# BT_1633 Mannose-1-phosphate guanyltransferase in Bacteroides thetaiotaomicron [Q8A792]

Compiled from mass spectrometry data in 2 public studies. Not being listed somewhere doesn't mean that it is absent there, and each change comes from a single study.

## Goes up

- egg-white protein vs glucose as sole carbon source, in Bacteroides thetaiotaomicron VPI-5482 cultures in minimal medium: 2.5x (n=3)

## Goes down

- rokA (glucokinase) deletion vs wild type, in whole cells of Bacteroides thetaiotaomicron VPI-5482: 1.6x (n=5)
- rokA deletion in ppGpp0 background vs ppGpp0 alone, in whole cells of Bacteroides thetaiotaomicron VPI-5482: 1.5x (n=6)